**WD repeat-containing protein 70 (Wdr70), Rattus norvegicus**

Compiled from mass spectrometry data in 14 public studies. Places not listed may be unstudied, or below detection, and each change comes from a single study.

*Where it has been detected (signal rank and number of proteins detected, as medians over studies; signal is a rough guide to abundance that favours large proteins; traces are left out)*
- heart primordium — rank 1900 of 7200 (1 study)
- spermatocytes — rank 1900 of 4300 (1 study)
- primitive heart tube — rank 2500 of 7100 (1 study)
- spermatids — rank 2000 of 4200 (1 study)
- testis — rank 2400 of 4200 (2 studies, 1600 to 3200)
- INS-1 cells — rank 2700 of 5000 (1 study)
- thymus — rank 2500 of 3800 (1 study)
- atrial cardiomyocytes — rank 2700 of 4400 (1 study)
- Sertoli cells — rank 3000 of 4400 (1 study)
- glomerulus — rank 3900 of 6200 (1 study)
- INS-1E cells — rank 5100 of 10000 (1 study)
- NR8383 cells — rank 4000 of 6000 (1 study)
- spinal cord — rank 4700 of 7100 (1 study)
- bone marrow mesenchymal stromal cells — rank 5000 of 7300 (1 study)
- neurointermediate lobe of pituitary — rank 5400 of 7800 (1 study)

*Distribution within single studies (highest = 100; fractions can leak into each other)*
- fractions of INS-1E cells: cytoplasm 100, nucleus 67, whole 57, membranes 13

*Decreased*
- angiotumoroids of primary rat breast tumor cells co-cultured with adipose-derived microvascular fragments in low-attachment culture vs spheroids of primary rat breast tumor cells grown in low-attachment culture | angiotumoroid (tumor cells plus microvascular fragments) vs tumor cell spheroid | 1.6-fold (n=4)

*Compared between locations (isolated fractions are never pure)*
- Rattus norvegicus INS-1E cells | membrane fraction vs total lysate | 5.1-fold lower (n=3)